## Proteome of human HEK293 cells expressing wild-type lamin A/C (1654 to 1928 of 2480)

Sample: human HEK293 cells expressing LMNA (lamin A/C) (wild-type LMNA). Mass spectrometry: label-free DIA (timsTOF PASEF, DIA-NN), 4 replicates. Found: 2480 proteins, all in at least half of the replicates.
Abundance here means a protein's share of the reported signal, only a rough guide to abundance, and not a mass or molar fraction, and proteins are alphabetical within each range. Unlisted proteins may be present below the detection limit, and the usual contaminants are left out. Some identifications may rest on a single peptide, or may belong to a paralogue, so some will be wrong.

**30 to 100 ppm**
ABRAXAS2 [Q15018]; ACADM [P11310]; ACADSB [P45954]; ACAT2 [Q9BWD1]; ACTN1 [P12814]; ACTR2 [P61160]; ACTR3 [P61158]; ADGRL2 [O95490]; ADRM1 [Q16186]; ADSL [P30566]; AKAP13 [Q12802]; AKAP9 [Q99996]; ALDH9A1 [P49189]; ANXA4 [P09525]; AP1B1 [Q10567]; AP2A1 [O95782]; APBB1 [O00213]; APEX1 [P27695]; ARF5 [P84085]; ARFGAP1 [Q8N6T3]; ARFGAP3 [Q9NP61]; ARFIP1 [P53367]; ARHGEF1 [Q92888]; ARID1A [O14497]; ARK2N [Q96B23]; ARPC5 [O15511]; ARPC5L [Q9BPX5]; ASNS [P08243].
ATP6V1F [Q16864]; ATXN3 [P54252]; BAG4 [O95429]; BCAM [P50895]; BCR [P11274]; BLMH [Q13867]; BLVRB [P30043]; BORCS6 [Q96GS4]; BRD3 [Q15059]; C11orf98 [E9PRG8]; C5orf24 [Q7Z6I8]; CAP1 [Q01518]; CARM1 [Q86X55]; CAT [P04040]; CCAR2 [Q8N163]; CCDC6 [Q16204]; CCDC85C [A6NKD9]; CDCA3 [Q99618]; CEP170 [Q5SW79]; CHAF1A [Q13111]; CHMP3 [Q9Y3E7]; CKMT1A [P12532]; CLPX [O76031]; CLSPN [Q9HAW4]; CNDP2 [Q96KP4]; COLGALT1 [Q8NBJ5]; COMMD8 [Q9NX08]; COPS4 [Q9BT78].
CORO1B [Q9BR76]; COX19 [Q49B96]; CRELD1 [Q96HD1]; CRYZ [Q08257]; CTNNB1 [P35222]; CUEDC2 [Q9H467]; DCTN6 [O00399]; DDX1 [Q92499]; DDX27 [Q96GQ7]; DDX42 [Q86XP3]; DDX6 [P26196]; DIABLO [Q9NR28]; DNAJB1 [P25685]; DNAJB11 [Q9UBS4]; DNAJC21 [Q5F1R6]; DNM2 [P50570]; DPP3 [Q9NY33]; DRG1 [Q9Y295]; DTNBP1 [Q96EV8]; DYNC1LI2 [O43237]; ECH1 [Q13011]; EIF2S3 [P41091]; EIPR1 [Q53HC9]; EPDR1 [Q9UM22]; ETF1 [P62495]; EXOSC4 [Q9NPD3]; F11R [Q9Y624]; FAM177A1 [Q8N128].
FDPS [P14324]; FHL1 [Q13642]; FMR1 [Q06787]; FN1 [P02751]; FOXK2 [Q01167]; FOXO3B [A0A2Z4LIS9]; FXN [Q16595]; GADD45GIP1 [Q8TAE8]; GATAD2A [Q86YP4]; GATAD2B [Q8WXI9]; GCLM [P48507]; GFER [P55789]; GGA1 [Q9UJY5]; GIGYF2 [Q6Y7W6]; GINS4 [Q9BRT9]; GLG1 [Q92896]; GOLGA3 [Q08378]; GOLM1 [Q8NBJ4]; GPHN [Q9NQX3]; HADH [Q16836]; HADHB [P55084]; HAS1 [Q92839]; HAUS7 [Q99871]; HKDC1 [Q2TB90]; HLA-A [P04439]; HLA-H/HLA-C [P01893]; HNRNPR [O43390]; HSCB [Q8IWL3].
HTATSF1 [O43719]; IARS1 [P41252]; IDH1 [O75874]; IGBP1 [P78318]; ISOC1 [Q96CN7]; ITPA [Q9BY32]; KAT7 [O95251]; KPNA3 [O00505]; LEMD3 [Q9Y2U8]; LETM1 [O95202]; LNPK [Q9C0E8]; LRCH2 [Q5VUJ6]; LRP1 [Q07954]; LSM14A [Q8ND56]; LTA4H [P09960]; MACROH2A1 [O75367]; MFF [Q9GZY8]; MRGBP [Q9NV56]; MRI1 [Q9BV20]; MRPL53 [Q96EL3]; MRPS22 [P82650]; MRPS31 [Q92665]; MYH7 [P12883]; NDC80 [O14777]; NDUFA5 [Q16718]; NDUFB8 [O95169]; NDUFS4 [O43181]; NEBL [O76041].
NGRN [Q9NPE2]; NNT [Q13423]; NOL12 [Q9UGY1]; NOL7 [Q9UMY1]; NOP16 [Q9Y3C1]; NOP56 [O00567]; NOSIP [Q9Y314]; NOTCH3 [Q9UM47]; NRBF2 [Q96F24]; NSF [P46459]; NTPCR [Q9BSD7]; NUP107 [P57740]; NUP35 [Q8NFH5]; OCLN [Q16625]; OS9 [Q13438]; OXLD1 [Q5BKU9]; PAK2 [Q13177]; PAPOLA [P51003]; PARN [O95453]; PBK [Q96KB5]; PDE4DIP [Q5VU43]; PDLIM3 [Q53GG5]; PEX14 [O75381]; PGRMC2 [O15173]; PHF14 [O94880]; PHF3 [Q92576]; PICALM [Q13492]; PIH1D1 [Q9NWS0].
PITRM1 [Q5JRX3]; PLPBP [O94903]; PLRG1 [O43660]; PLS3 [P13797]; PNPO [Q9NVS9]; PNPT1 [Q8TCS8]; POLD3 [Q15054]; PPIG [Q13427]; PPM1E [Q8WY54]; PPP1CA [P62136]; PPP1R8 [Q12972]; PPP1R9B [Q96SB3]; PRMT5 [O14744]; PRPF19 [Q9UMS4]; PRPF6 [O94906]; PSMA2 [P25787]; PSMB2 [P49721]; PSMB5 [P28074]; PSMB7 [Q99436]; PTGFRN [Q9P2B2]; PTPN12 [Q05209]; PUF60 [Q9UHX1]; PYCR2 [Q96C36]; RAB1B [Q9H0U4]; RAB2A [P61019]; RAD51AP1 [Q96B01]; RAI14 [Q9P0K7]; RANGRF [Q9HD47].
RBBP6 [Q7Z6E9]; RBM33 [Q96EV2]; RCC1 [P18754]; REPS1 [Q96D71]; RFC4 [P35249]; RFLNB [Q8N5W9]; RHOC [P08134]; RNASEH2A [O75792]; RNF114 [Q9Y508]; RO60 [P10155]; RP9 [Q8TA86]; RPA1 [P27694]; RPL18 [Q07020]; RPS24 [P62847]; RRP1B [Q14684]; SARS2 [Q9NP81]; SCRIB [Q14160]; SDHA [P31040]; SEPTIN7 [Q16181]; SERPINB6 [P35237]; SERPINE2 [P07093]; SF3A2 [Q15428]; SGSH [P51688]; SIRPA [P78324]; SLC25A24 [Q6NUK1]; SLC38A2 [Q96QD8]; SLK [Q9H2G2]; SMARCA5 [O60264].
SMARCAD1 [Q9H4L7]; SMARCC1 [Q92922]; SMARCC2 [Q8TAQ2]; SMARCE1 [Q969G3]; SMS [P52788]; SMU1 [Q2TAY7]; SNRPD1 [P62314]; SNX6 [Q9UNH7]; SP100 [P23497]; SPECC1 [Q5M775]; SRRM1 [Q8IYB3]; SS18L2 [Q9UHA2]; STAM2 [O75886]; SUGP2 [Q8IX01]; SVIP [Q8NHG7]; SZRD1 [Q7Z422]; TBCE [Q15813]; TFRC [P02786]; THOC3 [Q96J01]; TIMM44 [O43615]; TIMM50 [Q3ZCQ8]; TMED8 [Q6PL24]; TP53 [P04637]; TPX2 [Q9ULW0]; TRA2B [P62995]; TRIM44 [Q96DX7]; TSPYL1 [Q9H0U9]; TUBA1B [P68363].
TUBAL3 [A6NHL2]; TUBB4A [P04350]; TUSC1 [Q2TAM9]; TUT4 [Q5TAX3]; UQCRC1 [P31930]; USF2 [Q15853]; USP14 [P54578]; UTS2 [O95399]; VCAN [P13611]; VPS29 [Q9UBQ0]; VPS4A [Q9UN37]; VPS4B [O75351]; WASHC1/WASH4P/WASH3P/… [A8K0Z3]; WBP2 [Q969T9]; WDR55 [Q9H6Y2]; WRNIP1 [Q96S55]; YJU2 [Q9BW85]; YLPM1 [P49750]; ZC3H14 [Q6PJT7]; ZEB1 [P37275]; ZFP64 [Q9NTW7]; ZFYVE19 [Q96K21]; ZNF771 [Q7L3S4].